Danio rerio vars2 valyl-tRNA synthetase 2, mitochondrial (putative)

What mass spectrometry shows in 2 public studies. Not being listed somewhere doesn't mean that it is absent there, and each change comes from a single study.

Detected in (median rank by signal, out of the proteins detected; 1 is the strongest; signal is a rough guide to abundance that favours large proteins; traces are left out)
- atrium; #3300 of 5300 (1 study)
- ventricle; #3200 of 5000 (1 study)
- larval trunk; #4600 of 6800 (1 study)